Whole-cell proteome of the human CAOV3 ovarian cancer cell line (rows 1–210 of 5040)

CAOV3 is a human ovarian cancer cell line that this study grouped with high-grade serous carcinoma models. The cells were grown in DMEM with fetal bovine serum. Whole-cell lysates made in boiling SDS buffer were digested with trypsin and analysed by label-free data-independent acquisition mass spectrometry, as part of a panel of nine ovarian cancer lines.

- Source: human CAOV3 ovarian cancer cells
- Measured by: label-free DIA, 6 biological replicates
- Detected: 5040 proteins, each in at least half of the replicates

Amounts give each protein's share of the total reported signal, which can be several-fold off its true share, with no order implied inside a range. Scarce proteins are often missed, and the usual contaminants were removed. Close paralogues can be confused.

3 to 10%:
POTEF/ACTB/ACTG1/… (POTE ankyrin domain family member F) [A5A3E0].

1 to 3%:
ACTB/ACTG1 (Actin, cytoplasmic 1) [P60709]; EEF1A2 (Elongation factor 1-alpha 2) [Q05639]; GAPDH (Glyceraldehyde-3-phosphate dehydrogenase) [P04406]; H2AX (Histone H2AX) [P16104]; H4C1 (Histone H4) [P62805]; PKM (Pyruvate kinase PKM) [P14618].

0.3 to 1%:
ALDOA (Fructose-bisphosphate aldolase A) [P04075]; EEF1A1 (Elongation factor 1-alpha 1) [P68104]; EEF1D (Elongation factor 1-delta) [P29692]; GSTP1 (Glutathione S-transferase P) [P09211]; H1-4/H1-3/H1-2 (Histone H1.4) [P10412]; H1-5 (Histone H1.5) [P16401]; H2BC12/H2BC12L/H2BC5/… (Histone H2B type 1-K) [O60814]; HSP90AB1 (Heat shock protein HSP 90-beta) [P08238]; HSPA8 (Heat shock cognate 71 kDa protein) [P11142]; HSPB1 (Heat shock protein beta-1) [P04792]; HSPE1 (10 kDa heat shock protein, mitochondrial) [P61604]; KRT18 (Keratin, type I cytoskeletal 18) [P05783]; LDHA (L-lactate dehydrogenase A chain) [P00338]; MIF (Macrophage migration inhibitory factor) [P14174]; PFN1 (Profilin-1) [P07737]; PPIA (Peptidyl-prolyl cis-trans isomerase A) [P62937]; RAN (GTP-binding nuclear protein Ran) [P62826]; RPS27A (Ubiquitin-ribosomal protein eS31 fusion protein) [P62979]; RPSA (Small ribosomal subunit protein uS2) [P08865]; TPI1 (Triosephosphate isomerase) [P60174]; TXN (Thioredoxin) [P10599].

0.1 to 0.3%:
ACSL3 (Fatty acid CoA ligase Acsl3) [O95573]; ANXA2 (Annexin A2) [P07355]; ANXA5 (Annexin A5) [P08758]; ATP5F1A (ATP synthase F(1) complex subunit alpha, mitochondrial) [P25705]; ATP5F1B (ATP synthase F(1) complex subunit beta, mitochondrial) [P06576]; CALR (Calreticulin) [P27797]; CANX (Calnexin) [P27824]; CFL1 (Cofilin-1) [P23528]; CLDN3 (Claudin-3) [O15551]; CLIC1 (Chloride intracellular channel protein 1) [O00299]; CLTC (Clathrin heavy chain 1) [Q00610]; CMPK1 (UMP-CMP kinase) [P30085]; DHCR24 (Delta(24)-sterol reductase) [Q15392]; EEF1B2 (Elongation factor 1-beta) [P24534]; EEF1G (Elongation factor 1-gamma) [P26641]; EEF2 (Elongation factor 2) [P13639]; ENO1 (Alpha-enolase) [P06733]; EPPK1 (Epiplakin) [P58107]; EZR (Ezrin) [P15311].
FAU (Ubiquitin-like FUBI-ribosomal protein eS30 fusion protein) [P62861]; FLNA (Filamin-A) [P21333]; G6PD (Glucose-6-phosphate 1-dehydrogenase) [P11413]; GPI (Glucose-6-phosphate isomerase) [P06744]; GSTO1 (Glutathione S-transferase omega-1) [P78417]; HNRNPA1 (Heterogeneous nuclear ribonucleoprotein A1) [P09651]; HNRNPA2B1 (Heterogeneous nuclear ribonucleoproteins A2/B1) [P22626]; HNRNPC (Heterogeneous nuclear ribonucleoproteins C1/C2) [P07910]; HSP90AA1 (Heat shock protein HSP 90-alpha) [P07900]; HSP90B1 (Endoplasmin) [P14625]; HSPA1A/HSPA1B (Heat shock 70 kDa protein 1A) [P0DMV8]; HSPA1L (Heat shock 70 kDa protein 1-like) [P34931]; HSPA5 (Endoplasmic reticulum chaperone BiP) [P11021]; HSPA9 (Stress-70 protein, mitochondrial) [P38646]; HSPD1 (60 kDa heat shock protein, mitochondrial) [P10809]; ITGA3 (Integrin alpha-3) [P26006]; KRT19 (Keratin, type I cytoskeletal 19) [P08727]; KRT7 (Keratin, type II cytoskeletal 7) [P08729]; KRT8 (Keratin, type II cytoskeletal 8) [P05787].
LDHB (L-lactate dehydrogenase B chain) [P07195]; LGALS1 (Galectin-1) [P09382]; LRRC59 (Leucine-rich repeat-containing protein 59) [Q96AG4]; MDH1 (Malate dehydrogenase, cytoplasmic) [P40925]; MDH2 (Malate dehydrogenase, mitochondrial) [P40926]; MGST1 (Microsomal glutathione S-transferase 1) [P10620]; MYH9 (Myosin-9) [P35579]; NCL (Nucleolin) [P19338]; NME1/NME2 (Nucleoside diphosphate kinase A) [P15531]; P4HB (Protein disulfide-isomerase) [P07237]; PABPC1 (Polyadenylate-binding protein 1) [P11940]; PDIA3 (Protein disulfide-isomerase A3) [P30101]; PEBP1 (Phosphatidylethanolamine-binding protein 1) [P30086]; PGK1 (Phosphoglycerate kinase 1) [P00558]; PGRMC1 (Membrane-associated progesterone receptor component 1) [O00264]; PHB1 (Prohibitin 1) [P35232]; PHGDH (D-3-phosphoglycerate dehydrogenase) [O43175]; PPA1 (Inorganic pyrophosphatase) [Q15181]; PPIB (Peptidyl-prolyl cis-trans isomerase B) [P23284].
PRDX1 (Peroxiredoxin-1) [Q06830]; PRDX3 (Thioredoxin-dependent peroxide reductase, mitochondrial) [P30048]; PRDX5 (Peroxiredoxin-5, mitochondrial) [P30044]; PRDX6 (Peroxiredoxin-6) [P30041]; PSME1 (Proteasome activator complex subunit 1) [Q06323]; PTMA (Prothymosin alpha) [P06454]; RACK1 (Small ribosomal subunit protein RACK1) [P63244]; RPL13 (Large ribosomal subunit protein eL13) [P26373]; RPL13A (Large ribosomal subunit protein uL13) [P40429]; RPL26/RPL26L1 (Large ribosomal subunit protein uL24) [P61254]; RPL27A (Large ribosomal subunit protein uL15) [P46776]; RPS14 (Small ribosomal subunit protein uS11) [P62263]; RPS16 (Small ribosomal subunit protein uS9) [P62249]; RPS18 (Small ribosomal subunit protein uS13) [P62269]; RPS19 (Small ribosomal subunit protein eS19) [P39019]; RPS25 (Small ribosomal subunit protein eS25) [P62851]; RPS6 (Small ribosomal subunit protein eS6) [P62753]; RPS9 (Small ribosomal subunit protein uS4) [P46781]; RTN4 (Reticulon-4) [Q9NQC3].
S100A10 (Protein S100-A10) [P60903]; SERPINH1 (Serpin H1) [P50454]; SLC25A3 (Solute carrier family 25 member 3) [Q00325]; SLC25A5 (ADP/ATP translocase 2) [P05141]; SLC35B2 (Adenosine 3'-phospho 5'-phosphosulfate transporter 1) [Q8TB61]; SOD1 (Superoxide dismutase [Cu-Zn]) [P00441]; SQSTM1 (Sequestosome-1) [Q13501]; SRSF3 (Serine/arginine-rich splicing factor 3) [P84103]; ST13P5 (Putative protein FAM10A5) [Q8NFI4]; STMN1 (Stathmin) [P16949]; TGM2 (Protein-glutamine gamma-glutamyltransferase 2) [P21980]; TMSB4X (Thymosin beta-4) [P62328]; TUBA1C (Tubulin alpha-1C chain) [Q9BQE3]; TUBA4A/TUBA1C (Tubulin alpha-4A chain) [P68366]; TUBB (Tubulin beta chain) [P07437]; TUBB4A/TUBB/TUBB4B/… (Tubulin beta-4A chain) [P04350]; TXNDC12 (Thioredoxin domain-containing protein 12) [O95881]; VDAC2 (Non-selective voltage-gated ion channel VDAC2) [P45880]; VIM (Vimentin) [P08670].
YWHAZ (14-3-3 protein zeta/delta) [P63104].

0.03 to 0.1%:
ACAT2 (Acetyl-CoA acetyltransferase, cytosolic) [Q9BWD1]; AKR1B1 (Aldo-keto reductase family 1 member B1) [P15121]; AP1B1 (AP-1 complex subunit beta-1) [Q10567]; APEX1 (DNA repair nuclease/redox regulator APEX1) [P27695]; ARHGDIA (Rho GDP-dissociation inhibitor 1) [P52565]; ARPC4 (Actin-related protein 2/3 complex subunit 4) [P59998]; ASS1 (Argininosuccinate synthase) [P00966]; ATP1A1 (Sodium/potassium-transporting ATPase subunit alpha-1) [P05023]; BANF1 (Barrier-to-autointegration factor) [O75531]; BSG (Basigin) [P35613]; CALU (Calumenin) [O43852]; CAST (Calpastatin) [P20810]; CBR1 (Carbonyl reductase [NADPH] 1) [P16152]; CCT8 (T-complex protein 1 subunit theta) [P50990]; CS (Citrate synthase, mitochondrial) [O75390]; CTSD (Cathepsin D) [P07339]; CUTA (Protein CutA) [O60888]; DCXR (L-xylulose reductase) [Q7Z4W1]; DDT (D-dopachrome decarboxylase) [P30046]; DDX39A/DDX39B (ATP-dependent RNA helicase DDX39A) [O00148]; EBP (3-beta-hydroxysteroid-Delta(8),Delta(7)-isomerase) [Q15125]; EIF4A1 (Eukaryotic initiation factor 4A-I) [P60842]; ERP29 (Endoplasmic reticulum resident protein 29) [P30040].
FASN (Fatty acid synthase) [P49327]; FBL (rRNA 2'-O-methyltransferase fibrillarin) [P22087]; FKBP4 (Peptidyl-prolyl cis-trans isomerase FKBP4) [Q02790]; FLNB (Filamin-B) [O75369]; GANAB (Neutral alpha-glucosidase AB) [Q14697]; GARS1 (Glycine--tRNA ligase) [P41250]; H2BC26 (Histone H2B type 3-B) [Q8N257]; HADHB (Trifunctional enzyme subunit beta, mitochondrial) [P55084]; HM13 (Signal peptide peptidase) [Q8TCT9]; HSPA6 (Heat shock 70 kDa protein 6) [P17066]; MACROH2A1 (Core histone macro-H2A.1) [O75367]; MMP3 (Stromelysin-1) [P08254]; MTCH2 (Mitochondrial carrier homolog 2) [Q9Y6C9]; MTHFD1 (C-1-tetrahydrofolate synthase, cytoplasmic) [P11586]; MUC1 (Mucin-1) [P15941]; MYL12B (Myosin regulatory light chain 12B) [O14950]; MYL6 (Myosin light polypeptide 6) [P60660]; MYO1C (Unconventional myosin-Ic) [O00159]; NAMPT (Nicotinamide phosphoribosyltransferase) [P43490]; NME2 (Nucleoside diphosphate kinase B) [P22392]; NPM1 (Nucleophosmin) [P06748]; NQO1 (NAD(P)H dehydrogenase [quinone] 1) [P15559]; PA2G4 (Proliferation-associated protein 2G4) [Q9UQ80].
PABPC4 (Polyadenylate-binding protein 4) [Q13310]; PCNA (Proliferating cell nuclear antigen) [P12004]; PDIA4 (Protein disulfide-isomerase A4) [P13667]; PDIA6 (Protein disulfide-isomerase A6) [Q15084]; PGLS (6-phosphogluconolactonase) [O95336]; PHB2 (Prohibitin-2) [Q99623]; PPA2 (Inorganic pyrophosphatase 2, mitochondrial) [Q9H2U2]; PSMC1 (26S proteasome regulatory subunit 4) [P62191]; PSMC2 (26S proteasome regulatory subunit 7) [P35998]; PTGES3 (Prostaglandin E synthase 3) [Q15185]; RAB11A/RAB11B (Ras-related protein Rab-11A) [P62491]; RANBP1 (Ran-specific GTPase-activating protein) [P43487]; RPL18 (Large ribosomal subunit protein eL18) [Q07020]; RPL23 (Large ribosomal subunit protein uL14) [P62829]; RPL30 (Large ribosomal subunit protein eL30) [P62888]; RPL4 (Large ribosomal subunit protein uL4) [P36578]; RPL6 (Large ribosomal subunit protein eL6) [Q02878]; RPL7 (Large ribosomal subunit protein uL30) [P18124]; RPL7A (Large ribosomal subunit protein eL8) [P62424]; RPLP0 (Large ribosomal subunit protein uL10) [P05388]; RPN1 (Dolichyl-diphosphooligosaccharide--protein glycosyltransferase subunit 1) [P04843]; RPS12 (Small ribosomal subunit protein eS12) [P25398]; RPS3 (Small ribosomal subunit protein uS3) [P23396].
RPS4X (Small ribosomal subunit protein eS4, X isoform) [P62701]; RPS7 (Small ribosomal subunit protein eS7) [P62081]; SLC2A1 (Solute carrier family 2, facilitated glucose transporter member 1) [P11166]; SLC3A2 (Amino acid transporter heavy chain SLC3A2) [P08195]; SNRPD3 (Small nuclear ribonucleoprotein Sm D3) [P62318]; TAGLN2 (Transgelin-2) [P37802]; TFRC (Transferrin receptor protein 1) [P02786]; TKT (Transketolase) [P29401]; TPD52L2 (Tumor protein D54) [O43399]; TUFM (Elongation factor Tu, mitochondrial) [P49411]; UBE2M (NEDD8-conjugating enzyme Ubc12) [P61081]; UBE2V1 (Ubiquitin-conjugating enzyme E2 variant 1) [Q13404]; UCHL1 (Ubiquitin carboxyl-terminal hydrolase isozyme L1) [P09936]; VAT1 (Synaptic vesicle membrane protein VAT-1 homolog) [Q99536]; VPS35 (Vacuolar protein sorting-associated protein 35) [Q96QK1]; XRCC5 (X-ray repair cross-complementing protein 5) [P13010]; YBX1 (Y-box-binding protein 1) [P67809].

The simple-epithelial keratins KRT8, KRT18 and KRT7 rank high, along with epiplakin and the tight-junction protein claudin-3, which marks an epithelial phenotype. Glycolytic enzymes such as GAPDH and pyruvate kinase are especially prominent. Transglutaminase 2 and glutathione S-transferase P are also among the top proteins.